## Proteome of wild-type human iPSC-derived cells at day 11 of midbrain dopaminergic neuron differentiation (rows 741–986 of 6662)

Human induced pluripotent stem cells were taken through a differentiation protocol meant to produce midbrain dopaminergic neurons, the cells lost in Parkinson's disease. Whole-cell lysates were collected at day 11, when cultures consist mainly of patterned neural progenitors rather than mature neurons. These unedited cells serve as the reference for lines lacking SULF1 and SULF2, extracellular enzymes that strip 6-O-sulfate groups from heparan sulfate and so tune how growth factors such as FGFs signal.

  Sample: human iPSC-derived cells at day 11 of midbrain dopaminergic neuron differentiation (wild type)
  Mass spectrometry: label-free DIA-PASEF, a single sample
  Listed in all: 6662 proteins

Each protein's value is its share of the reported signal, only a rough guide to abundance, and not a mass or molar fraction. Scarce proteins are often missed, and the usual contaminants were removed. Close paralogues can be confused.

G3BP2 [Q9UN86]: 0.026%; OCRL [Q01968]: 0.026%; ALDH7A1 [P49419]: 0.026%; SMARCE1 [Q969G3]: 0.026%; MT-CO2 [P00403]: 0.026%; SNRNP70 [P08621]: 0.026%; VTA1 [Q9NP79]: 0.026%; ACLY [P53396]: 0.026%; SF3B2 [Q13435]: 0.026%; HEXB [P07686]: 0.026%; CPNE1 [Q99829]: 0.026%; GGH [Q92820]: 0.026%; SYF2 [O95926]: 0.026%; FBN2 [P35556]: 0.026%; PSMD8 [P48556]: 0.026%; FDFT1 [P37268]: 0.026%; LGALS1 [P09382]: 0.026%; DDAH1 [O94760]: 0.026%; PSMC1 [P62191]: 0.026%; DDX51 [Q8N8A6]: 0.026%; GMPS [P49915]: 0.026%.
PPME1 [Q9Y570]: 0.026%; LARS2 [Q15031]: 0.026%; LARS1 [Q9P2J5]: 0.026%; ISYNA1 [Q9NPH2]: 0.025%; TSR1 [Q2NL82]: 0.025%; STRAP [Q9Y3F4]: 0.025%; PSMB3 [P49720]: 0.025%; VKORC1 [Q9BQB6]: 0.025%; GART [P22102]: 0.025%; SF3A3 [Q12874]: 0.025%; ANXA6 [P08133]: 0.025%; RPS23 [P62266]: 0.025%; CXorf38 [Q8TB03]: 0.025%; DDX1 [Q92499]: 0.025%; TIMM13 [Q9Y5L4]: 0.025%; NSFL1C [Q9UNZ2]: 0.025%; EIF1AY [O14602]: 0.025%; EIF3F [O00303]: 0.025%; ASS1 [P00966]: 0.025%; DDX47 [Q9H0S4]: 0.025%; WDR48 [Q8TAF3]: 0.025%.
TRMT112 [Q9UI30]: 0.025%; TMSB4X [P62328]: 0.025%; OGA [O60502]: 0.025%; COPS4 [Q9BT78]: 0.025%; RAB6A [P20340]: 0.025%; AKR7A2 [O43488]: 0.025%; PSMB2 [P49721]: 0.025%; MFGE8 [Q08431]: 0.025%; HDGFL2 [Q7Z4V5]: 0.025%; PRXL2A [Q9BRX8]: 0.025%; CORO1B [Q9BR76]: 0.025%; RPS10 [P46783]: 0.025%; NRAS [P01111]: 0.025%; HPRT1 [P00492]: 0.024%; GTF2I [P78347]: 0.024%; ETF1 [P62495]: 0.024%; RAB1B [Q9H0U4]: 0.024%; COPA [P53621]: 0.024%; ADSL [P30566]: 0.024%; PREP [P48147]: 0.024%; PSPH [P78330]: 0.024%.
FAM83H [Q6ZRV2]: 0.024%; TAF1/TAF1L [P21675]: 0.024%; PLIN3 [O60664]: 0.024%; CD47 [Q08722]: 0.024%; CSTB [P04080]: 0.024%; ATXN10 [Q9UBB4]: 0.024%; ACADVL [P49748]: 0.024%; PFKM [P08237]: 0.024%; LUC7L2 [Q9Y383]: 0.024%; LTA4H [P09960]: 0.024%; RASA1 [P20936]: 0.024%; SLC25A13 [Q9UJS0]: 0.024%; GNAI1 [P63096]: 0.024%; BLMH [Q13867]: 0.024%; IMPA1 [P29218]: 0.024%; PSMD14 [O00487]: 0.024%; QDPR [P09417]: 0.024%; OSTC [Q9NRP0]: 0.024%; JPT2 [Q9H910]: 0.024%; MAGED2 [Q9UNF1]: 0.024%; DDX21 [Q9NR30]: 0.024%.
LTV1 [Q96GA3]: 0.024%; RSF1 [Q96T23]: 0.023%; FBLN1 [P23142]: 0.023%; MYEF2 [Q9P2K5]: 0.023%; PFDN1 [O60925]: 0.023%; USP14 [P54578]: 0.023%; GGCT [O75223]: 0.023%; HGS [O14964]: 0.023%; LMNB2 [Q03252]: 0.023%; ACTL6A [O96019]: 0.023%; PPAT [Q06203]: 0.023%; CNOT2 [Q9NZN8]: 0.023%; ISOC1 [Q96CN7]: 0.023%; CYFIP1 [Q7L576]: 0.023%; PLEC [Q15149]: 0.023%; HCCS [P53701]: 0.023%; ADD1 [P35611]: 0.023%; RAB14 [P61106]: 0.023%; BACC1 [Q8IXM2]: 0.023%; LRRC47 [Q8N1G4]: 0.023%; PHPT1 [Q9NRX4]: 0.023%.
LRCH3 [Q96II8]: 0.023%; CRYZ [Q08257]: 0.023%; ANP32E [Q9BTT0]: 0.023%; GARS1 [P41250]: 0.023%; POLR1C [O15160]: 0.023%; HINT1 [P49773]: 0.023%; TMX1 [Q9H3N1]: 0.023%; PI4KA [P42356]: 0.023%; PSMD1 [Q99460]: 0.023%; CELF1 [Q92879]: 0.023%; MPDU1 [O75352]: 0.023%; DYRK1A [Q13627]: 0.023%; MAP2K2 [P36507]: 0.023%; PPP1CC [P36873]: 0.023%; CHD4 [Q14839]: 0.023%; OTUB1 [Q96FW1]: 0.023%; WDFY1 [Q8IWB7]: 0.022%; PSMD13 [Q9UNM6]: 0.022%; SPTAN1 [Q13813]: 0.022%; COLEC12 [Q5KU26]: 0.022%; USP10 [Q14694]: 0.022%.
CHMP4B [Q9H444]: 0.022%; PYM1 [Q9BRP8]: 0.022%; NUDT1 [P36639]: 0.022%; SHROOM2 [Q13796]: 0.022%; DLST [P36957]: 0.022%; ELOB [Q15370]: 0.022%; NME2 [P22392]: 0.022%; FAF2 [Q96CS3]: 0.022%; EIF2S3 [P41091]: 0.022%; SRM [P19623]: 0.022%; STRBP [Q96SI9]: 0.022%; DENR [O43583]: 0.022%; EIF3B [P55884]: 0.022%; TFG [Q92734]: 0.022%; ELOC [Q15369]: 0.022%; CYRIB [Q9NUQ9]: 0.022%; TOR1A [O14656]: 0.022%; KYAT3 [Q6YP21]: 0.022%; PSMC5 [P62195]: 0.022%; PABPN1 [Q86U42]: 0.022%; CARHSP1 [Q9Y2V2]: 0.022%.
ZNF207 [O43670]: 0.022%; PFDN4 [Q9NQP4]: 0.022%; FKBP2 [P26885]: 0.022%; APEH [P13798]: 0.022%; ARPC2 [O15144]: 0.022%; SUPT6H [Q7KZ85]: 0.022%; RDX [P35241]: 0.022%; COL18A1 [P39060]: 0.022%; RBM39 [Q14498]: 0.022%; LMAN2 [Q12907]: 0.022%; DPP3 [Q9NY33]: 0.022%; NSF [P46459]: 0.022%; ECHS1 [P30084]: 0.022%; RO60 [P10155]: 0.022%; VAV2 [P52735]: 0.021%; LSM6 [P62312]: 0.021%; FKBP8 [Q14318]: 0.021%; TXNL1 [O43396]: 0.021%; FARSA [Q9Y285]: 0.021%; CSNK2B [P67870]: 0.021%; ARPC5 [O15511]: 0.021%.
SCARB2 [Q14108]: 0.021%; KPNA2 [P52292]: 0.021%; HDGF [P51858]: 0.021%; XPA [P23025]: 0.021%; PFDN5 [Q99471]: 0.021%; RRM1 [P23921]: 0.021%; EIF3A [Q14152]: 0.021%; RAB2B [Q8WUD1]: 0.021%; BTF3 [P20290]: 0.021%; U2AF2 [P26368]: 0.021%; NBAS [A2RRP1]: 0.021%; PDLIM5 [Q96HC4]: 0.021%; TSN [Q15631]: 0.021%; HAUS1 [Q96CS2]: 0.021%; SARNP [P82979]: 0.021%; PSMD12 [O00232]: 0.021%; SNRPF [P62306]: 0.021%; KARS1 [Q15046]: 0.021%; DFFA [O00273]: 0.021%; ATP6V1G1 [O75348]: 0.021%; MCM7 [P33993]: 0.021%.
TLN2 [Q9Y4G6]: 0.021%; BTF3L4 [Q96K17]: 0.021%; MTCH1 [Q9NZJ7]: 0.021%; NUP205 [Q92621]: 0.021%; CPNE3 [O75131]: 0.021%; GOT1 [P17174]: 0.021%; RAB18 [Q9NP72]: 0.021%; TMEM214 [Q6NUQ4]: 0.021%; SCP2 [P22307]: 0.021%; ABCE1 [P61221]: 0.02%; EZR [P15311]: 0.02%; PRPF40A [O75400]: 0.02%; TRUB1 [Q8WWH5]: 0.02%; HNRNPH2 [P55795]: 0.02%; AP2S1 [P53680]: 0.02%; SNRNP200 [O75643]: 0.02%; FARSB [Q9NSD9]: 0.02%; CNTNAP1 [P78357]: 0.02%; SF3B6 [Q9Y3B4]: 0.02%; IGF2R [P11717]: 0.02%; SERPINF1 [P36955]: 0.02%.
GULP1 [Q9UBP9]: 0.02%; ERP44 [Q9BS26]: 0.02%; PDAP1 [Q13442]: 0.02%; EIF4G1 [Q04637]: 0.02%; ISCA2 [Q86U28]: 0.02%; RPA1 [P27694]: 0.02%; GSR [P00390]: 0.02%; PLIN2 [Q99541]: 0.02%; MACROH2A2 [Q9P0M6]: 0.02%; RPL19 [P84098]: 0.02%; AP2M1 [Q96CW1]: 0.02%; TMED7 [Q9Y3B3]: 0.02%; ACTR1A [P61163]: 0.02%; ACTN1 [P12814]: 0.02%; ELP2 [Q6IA86]: 0.02%; DYNLL1 [P63167]: 0.02%; WASHC4 [Q2M389]: 0.02%; TYMS [P04818]: 0.02%; NUDT4B [A0A024RBG1]: 0.02%; PPP4R1 [Q8TF05]: 0.02%; IBA57 [Q5T440]: 0.02%.
CBX1 [P83916]: 0.02%; ACP1 [P24666]: 0.02%; MCM6 [Q14566]: 0.02%; SPTBN2 [O15020]: 0.02%; SF3B1 [O75533]: 0.02%; PSMA2 [P25787]: 0.02%; MDN1 [Q9NU22]: 0.02%; STAM [Q92783]: 0.02%; APIP [Q96GX9]: 0.02%; GNB2 [P62879]: 0.02%; MSI2 [Q96DH6]: 0.02%; AHSA1 [O95433]: 0.02%; SNRPA [P09012]: 0.02%; RAB2A [P61019]: 0.02%; ELAC2 [Q9BQ52]: 0.02%.